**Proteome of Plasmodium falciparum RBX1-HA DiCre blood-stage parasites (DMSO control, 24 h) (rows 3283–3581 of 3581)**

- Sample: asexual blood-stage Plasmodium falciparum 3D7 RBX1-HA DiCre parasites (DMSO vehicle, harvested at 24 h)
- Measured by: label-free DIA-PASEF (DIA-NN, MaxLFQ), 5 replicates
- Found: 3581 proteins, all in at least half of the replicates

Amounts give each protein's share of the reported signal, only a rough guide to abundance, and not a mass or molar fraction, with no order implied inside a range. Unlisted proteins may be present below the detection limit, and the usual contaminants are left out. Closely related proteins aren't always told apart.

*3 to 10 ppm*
- Eukaryotic translation initiation factor 2-alpha kinase 1 (eIK1)
- Heme ligase (HDP)
- Divergent heme oxygenase-like protein (HO)
- Mitochondrial inner membrane magnesium transporter MIT1 (MIT1)
- S-antigen protein (PF10_0343)
- Stevor (PF3D7_0101800)
- Uncharacterized protein (PF3D7_0106500)
- Sulfhydryl oxidase (PF3D7_0110200)
- Rifin (PF3D7_0115600)
- Pantothenate transporter (PF3D7_0206200)
- Uncharacterized protein (PF3D7_0208300)
- Transporter, putative (PF3D7_0209600)
- RING zinc finger protein, putative (PF3D7_0209700)
- Uncharacterized protein (PF3D7_0210800)
- SRR1-like protein (PF3D7_0212700)
- Uncharacterized protein (PF3D7_0217200)
- Uncharacterized protein (PF3D7_0217400)
- Pseudouridine synthase, putative (PF3D7_0219500)
- Plasmodium RESA N-terminal domain-containing protein (PF3D7_0219800)
- Uncharacterized protein (PF3D7_0220500)
- Uncharacterized protein (PF3D7_0301900)
- Inner membrane complex protein 1e, putative (PF3D7_0304100)
- Uncharacterized protein (PF3D7_0308700)
- Uncharacterized protein (PF3D7_0309900)
- Uncharacterized protein (PF3D7_0313200)
- Ras-like G protein (PF3D7_0313500)
- Uncharacterized protein (PF3D7_0314200)
- Large ribosomal subunit protein uL29m (PF3D7_0315500)
- SET domain protein, putative (PF3D7_0403900)
- Uncharacterized protein (PF3D7_0411300)
- ATP-dependent RNA helicase (PF3D7_0411400)
- GTP-binding protein, putative (PF3D7_0414700)
- 25S rRNA (uridine-N(3))-methyltransferase BMT5-like domain-containing protein (PF3D7_0415100)
- Prohibitin-like protein PHBL, putative (PF3D7_0416600)
- LSM domain-containing protein (PF3D7_0418400)
- Holo-[acyl-carrier-protein] synthase, putative (PF3D7_0420200)
- Uncharacterized protein (PF3D7_0422600)
- Methyltransferase, putative (PF3D7_0422900)
- Uncharacterized protein (PF3D7_0423000)
- Serine/threonine protein kinase, FIKK family (PF3D7_0424700)
- Uncharacterized protein (PF3D7_0507900)
- SET domain protein, putative (PF3D7_0508100)
- Uncharacterized protein (PF3D7_0508600)
- Uncharacterized protein (PF3D7_0511900)
- Uncharacterized protein (PF3D7_0512800)
- Kinase (PF3D7_0514800)
- Zinc finger protein, putative (PF3D7_0521300)
- Uncharacterized protein (PF3D7_0522100)
- GINS subunit domain-containing protein (PF3D7_0523600)
- WD repeat-containing protein, putative (PF3D7_0525500)
- Uncharacterized protein (PF3D7_0525700)
- WD repeat-containing protein 55, putative (PF3D7_0526300)
- Uncharacterized protein (PF3D7_0530400)
- Liver merozoite formation protein, putative (PF3D7_0602300)
- Uncharacterized protein (PF3D7_0602900)
- RAP protein, putative (PF3D7_0604800)
- Large ribosomal subunit protein uL24c (PF3D7_0605000)
- Aurora kinase (PF3D7_0605300)
- Cyclin dependent kinase binding protein, putative (PF3D7_0605500)
- Uncharacterized protein (PF3D7_0608100)
- Heptatricopeptide repeat-containing protein, putative (PF3D7_0608300)
- Transcription factor Pcc1 (PF3D7_0610700)
- Uncharacterized protein (PF3D7_0613600)
- Uncharacterized protein (PF3D7_0614100)
- Cyclin-dependent kinase 2 homolog (PF3D7_0615500)
- Homologous recombination OB-fold protein OB-fold domain-containing protein (PF3D7_0616600)
- Heptatricopeptide repeat-containing protein, putative (PF3D7_0618800)
- Uncharacterized protein (PF3D7_0619800)
- RNA polymerase sigma-70 region 3 domain-containing protein (PF3D7_0621000)
- ATP-dependent RNA helicase SUV3, putative (PF3D7_0623700)
- Uncharacterized protein (PF3D7_0624100)
- Uncharacterized protein (PF3D7_0625200)
- Nodulation protein E (PF3D7_0626300)
- RAP protein, putative (PF3D7_0628900)
- Stevor (PF3D7_0631900)
- Phosphopantetheine adenylyltransferase, putative (PF3D7_0704700)
- Uncharacterized protein (PF3D7_0706300)
- Uncharacterized protein (PF3D7_0714600)
- Uncharacterized protein (PF3D7_0717000)
- Ubiquitin carboxyl-terminal hydrolase, putative (PF3D7_0722300)
- Uncharacterized protein (PF3D7_0723300)
- Metallo-hydrolase/oxidoreductase, putative (PF3D7_0723700)
- Uncharacterized protein (PF3D7_0726600)
- Uncharacterized protein (PF3D7_0728300)
- Uncharacterized protein (PF3D7_0730000)
- Uncharacterized protein (PF3D7_0806100)
- Ferlin-like protein, putative (PF3D7_0806300)
- UDP-N-acetylglucosamine transferase subunit ALG13 (PF3D7_0806400)
- Rifin (PF3D7_0808900)
- Aquaporin, putative (PF3D7_0810400)
- Uncharacterized protein (PF3D7_0814100)
- Heptatricopeptide repeat and RAP domain-containing protein, putative (PF3D7_0815100)
- Dihydrolipoyl dehydrogenase, apicoplast (PF3D7_0815900)
- RNA-binding protein, putative (PF3D7_0820100)
- Uncharacterized protein (PF3D7_0820800)
- Protein kinase 1 (PF3D7_0821100)
- Alkyl transferase (PF3D7_0826400)
- Translation initiation factor IF-2, putative (PF3D7_0827100)
- Ribosomal protein L21, apicoplast, putative (PF3D7_0827500)
- S1 motif domain-containing protein (PF3D7_0827600)
- Uncharacterized protein (PF3D7_0828100)
- Mitochondrial inner membrane protein OXA1, putative (PF3D7_0828400)
- non-specific serine/threonine protein kinase (PF3D7_0902100)
- non-specific serine/threonine protein kinase (PF3D7_0902300)
- Uncharacterized protein (PF3D7_0906890)
- tRNA pseudouridine synthase (PF3D7_0908700)
- START domain-containing protein (PF3D7_0911100)
- Heptatricopeptide repeat-containing protein (PF3D7_0920600)
- Protein kinase, putative (PF3D7_0926000)
- Uncharacterized protein (PF3D7_0928300)
- Uncharacterized protein (PF3D7_0929300)
- Selenoprotein (PF3D7_0931200)
- Peptide chain release factor 1 (PF3D7_0932400)
- Uncharacterized protein (PF3D7_0933700)
- Plasmodium RESA N-terminal domain-containing protein (PF3D7_0935500)
- Gametocytogenesis-implicated protein (PF3D7_0935600)
- DnaJ protein, putative (PF3D7_1002800)
- Exonuclease 1 (PF3D7_1003700)
- Uncharacterized protein (PF3D7_1007400)
- Endonuclease, putative (PF3D7_1008200)
- Large ribosomal subunit protein mL43 (PF3D7_1010000)
- Nucleotidyltransferase, putative (PF3D7_1015500)
- Plasmodium RESA N-terminal domain-containing protein (PF3D7_1016600)
- Plasmodium RESA N-terminal domain-containing protein (PF3D7_1016800)
- Enoyl-CoA hydratase-related protein, putative (PF3D7_1017200)
- DUF155 domain-containing protein (PF3D7_1018800)
- Uncharacterized protein (PF3D7_1024700)
- Uncharacterized protein (PF3D7_1024900)
- Uncharacterized protein (PF3D7_1030300)
- Uncharacterized protein (PF3D7_1031100)
- Phosphatidylinositol N-acetylglucosaminyltransferase subunit A, putative (PF3D7_1032400)
- Heptatricopeptide repeat-containing protein HPR1, putative (PF3D7_1033000)
- Ribosomal protein L27, putative (PF3D7_1034200)
- Uncharacterized protein (PF3D7_1038500)
- Pv-fam-d protein (PF3D7_1102600)
- Exonuclease, putative (PF3D7_1106300)
- Uncharacterized protein (PF3D7_1106400)
- Uncharacterized protein (PF3D7_1111400)
- Uncharacterized protein (PF3D7_1113000)
- GTP-binding protein, putative (PF3D7_1113500)
- AP2 domain transcription factor, putative (PF3D7_1115500)
- Peptidyl-tRNA hydrolase ICT1 (PF3D7_1117600.1)
- Uncharacterized protein (PF3D7_1119700)
- Uncharacterized protein (PF3D7_1121200)
- Uncharacterized protein (PF3D7_1121500)
- Thioredoxin-like protein, putative (PF3D7_1124200)
- DNA-directed RNA polymerase (PF3D7_1125300)
- Uncharacterized protein (PF3D7_1130900)
- Uncharacterized protein (PF3D7_1136000)
- Apicoplast ribosomal protein S14p/S29e, putative (PF3D7_1137500)
- AP2 domain transcription factor AP2-O, putative (PF3D7_1143100)
- Cysteine-rich PDZ-binding protein (PF3D7_1145300)
- DnaJ protein, putative (PF3D7_1149600)
- Plasmodium RESA N-terminal domain-containing protein (PF3D7_1201200)
- Uncharacterized protein (PF3D7_1204200)
- Uncharacterized protein (PF3D7_1204500)
- Apicoplast ribosomal protein L29, putative (PF3D7_1208000)
- ABM domain-containing protein (PF3D7_1214700)
- Succinate dehydrogenase assembly factor 4, mitochondrial (PF3D7_1215600)
- Uncharacterized protein (PF3D7_1217700)
- Thrombospondin-related apical membrane protein (PF3D7_1218000)
- 18S rRNA aminocarboxypropyltransferase (PF3D7_1220500)
- Uncharacterized protein (PF3D7_1221800)
- 3'-phosphate/5'-hydroxy nucleic acid ligase (PF3D7_1222000)
- Uncharacterized protein (PF3D7_1224100)
- BRO1 domain-containing protein, putative (PF3D7_1224200)
- Uncharacterized protein (PF3D7_1227300)
- Protein SOC2, putative (PF3D7_1227500)
- Uncharacterized protein (PF3D7_1228900)
- Myosin J, putative (PF3D7_1229800)
- Protein kinase 2 (PF3D7_1238900)
- Large ribosomal subunit protein uL23m (PF3D7_1239100)
- Uncharacterized protein (PF3D7_1239300)
- Ribosome-binding factor A, putative (PF3D7_1241300)
- Glucose inhibited division protein a homologue, putative (PF3D7_1244000)
- Methyltransferase, putative (PF3D7_1246500)
- Uncharacterized protein (PF3D7_1251100)
- Uncharacterized protein (PF3D7_1252300)
- Rifin (PF3D7_1254700)
- DNA-directed RNA polymerase subunit alpha, putative (PF3D7_1307600)
- Uncharacterized protein (PF3D7_1308600)
- Uncharacterized protein (PF3D7_1310100)
- Malonyl CoA-acyl carrier protein transacylase (PF3D7_1312000)
- AP2 domain transcription factor AP2-FG, putative (PF3D7_1317200)
- Protein phosphatase PP2A regulatory subunit A, putative (PF3D7_1319700)
- Uncharacterized protein (PF3D7_1327500)
- RING zinc finger protein, putative (PF3D7_1334000)
- MSP7-like protein (PF3D7_1334700)
- Uncharacterized protein (PF3D7_1336100)
- Uncharacterized protein (PF3D7_1337900)
- Uncharacterized protein (PF3D7_1339600)
- Ribosomal RNA-processing protein 42 (PF3D7_1340100)
- Chloroquine resistance marker protein (PF3D7_1343800)
- Uncharacterized protein (PF3D7_1346900)
- Cytidine and deoxycytidylate deaminase, putative (PF3D7_1349400)
- glycerol kinase (PF3D7_1351600)
- Uncharacterized protein (PF3D7_1351900)
- DnaJ protein, putative (PF3D7_1356700)
- glutamate--tRNA ligase (PF3D7_1357200)
- Uncharacterized protein (PF3D7_1365300)
- Uncharacterized protein (PF3D7_1368000)
- Heptatricopeptide repeat-containing protein, putative (PF3D7_1368500)
- Plasmodium RESA N-terminal domain-containing protein (PF3D7_1372000)
- Esterase, putative (PF3D7_1401500)
- Uncharacterized protein (PF3D7_1402800)
- Radical SAM protein, putative (PF3D7_1406900)
- Uncharacterized protein (PF3D7_1409700)
- Uncharacterized protein (PF3D7_1415600)
- Cysteine protease ATG4, putative (PF3D7_1417300)
- Uncharacterized protein (PF3D7_1426600)
- Protein kinase, putative (PF3D7_1428500)
- Protein archease-like (PF3D7_1429000)
- Diphthamide biosynthesis protein 2, putative (PF3D7_1429500)
- Mitochondrial ribosomal protein L15, putative (PF3D7_1429700)
- Mitogen-activated protein kinase (PF3D7_1431500)
- Apyrase, putative (PF3D7_1431800)
- Importin N-terminal domain-containing protein (PF3D7_1432300)
- Nucleolar protein 10 (PF3D7_1433000)
- Uncharacterized protein (PF3D7_1433800)
- Uncharacterized protein (PF3D7_1434400)
- glutamate synthase (NADH) (PF3D7_1435300)
- Uncharacterized protein (PF3D7_1436400)
- Oocyst rupture protein 2, putative (PF3D7_1439500)
- Shikimate dehydrogenase, putative (PF3D7_1444700)
- Nuclear nucleic acid-binding protein C1D (PF3D7_1445500)
- Uncharacterized protein (PF3D7_1448900)
- Uncharacterized protein (PF3D7_1449800)
- Uncharacterized protein (PF3D7_1450800)
- Uncharacterized protein (PF3D7_1452900)
- Mitochondrial ribosomal protein L28, putative (PF3D7_1456600)
- GTP-binding protein, putative (PF3D7_1459100)
- snRNA-activating protein complex subunit 3, putative (PF3D7_1460800)
- Apicoplast ribosomal protein S10, putative (PF3D7_1460900.2)
- Mitochondrial ribosomal protein S6-2, putative (PF3D7_1463800)
- Zinc finger protein, putative (PF3D7_1464400)
- IMS import disulfide relay-system CHCH-CHCH-like Cx9C domain-containing protein (PF3D7_1467800)
- Zinc finger protein, putative (PF3D7_1468400)
- Uncharacterized protein (PF3D7_1469500)
- Uncharacterized protein (PF3D7_1470100)
- Protein kinase, putative (PF3D7_1474700)
- Mediator of RNA polymerase II transcription subunit 31 (PF3D7_1475000)
- Uncharacterized protein PFA0635c (PFA0635c)
- Q8III1
- Reticulocyte-binding protein homolog 5 (RH5)
- DNA-directed RNA polymerase subunit beta (rpoB)
- Cysteine desulfurase SufS (SufS)

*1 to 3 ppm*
- Uncharacterized protein (PF3D7_0203600)
- Merozoite surface protein 5 (PF3D7_0206900.2)
- Multidrug efflux pump, putative (PF3D7_0212800)
- Uncharacterized protein (PF3D7_0214500)
- valine--tRNA ligase (PF3D7_0311200)
- Heptatricopeptide repeat-containing protein, putative (PF3D7_0311900)
- BIR protein (PF3D7_0317900)
- Methyltransferase, putative (PF3D7_0407100)
- Interspersed repeat antigen (PF3D7_0501400)
- GTPase-activating protein, putative (PF3D7_0506700)
- Thioredoxin-like protein, putative (PF3D7_0529100)
- Zinc finger protein, putative (PF3D7_0602000)
- JmjC domain-containing protein, putative (PF3D7_0602800)
- Apicoplast integral membrane protein (PF3D7_0622700)
- Uncharacterized protein (PF3D7_0811800)
- Uncharacterized protein (PF3D7_0826000)
- leucine--tRNA ligase (PF3D7_0828200)
- Uncharacterized protein (PF3D7_0905500)
- Apicoplast integral membrane protein, putative (PF3D7_0908100)
- Heptatricopeptide repeat-containing protein, putative (PF3D7_0913100)
- Coiled-coil domain-containing protein 52 (PF3D7_0926800)
- Uncharacterized protein (PF3D7_1002300)
- Heptatricopeptide repeat-containing protein, putative (PF3D7_1006400)
- RING zinc finger protein, putative (PF3D7_1012000)
- Ribosomal silencing factor RsfS, putative (PF3D7_1020500)
- Uncharacterized protein (PF3D7_1026300)
- Apicoplast ribosomal protein S15, putative (PF3D7_1106100)
- Uncharacterized protein (PF3D7_1114900)
- non-specific serine/threonine protein kinase (PF3D7_1122800)
- Large ribosomal subunit protein mL54 (PF3D7_1123700)
- Heptatricopeptide repeat-containing protein, putative (PF3D7_1142000)
- Uncharacterized protein (PF3D7_1204100)
- Uncharacterized protein (PF3D7_1210500)
- RAP domain-containing protein (PF3D7_1212200)
- AP2 domain transcription factor (PF3D7_1222400)
- Uncharacterized protein (PF3D7_1222900)
- Isoleucine--tRNA ligase, putative (PF3D7_1225100)
- Uncharacterized protein (PF3D7_1228200)
- Homocysteine S-methyltransferase, putative (PF3D7_1233700)
- Uncharacterized protein (PF3D7_1329800)
- CCAAT-box DNA binding protein subunit B (PF3D7_1331500)
- Phosphatase 2A regulatory subunit-related protein, putative (PF3D7_1356400)
- PH domain-containing protein, putative (PF3D7_1361500.1)
- Uncharacterized protein (PF3D7_1363000)
- DNA-directed primase/polymerase protein (PF3D7_1405300)
- Methyltransferase, putative (PF3D7_1411700)
- Ubiquinol-cytochrome c chaperone domain-containing protein (PF3D7_1435900)
- ATP-dependent RNA helicase (PSH2)
- Iron-sulfur cluster assembly protein SufA (SufA)

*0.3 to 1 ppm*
- 3'-5' exonuclease (PF3D7_0105900)
- ATP-dependent RNA helicase (PF3D7_0504200)
- non-specific serine/threonine protein kinase (PF3D7_1149300)
- Heme/steroid binding domain containing protein, putative (PF3D7_1428700)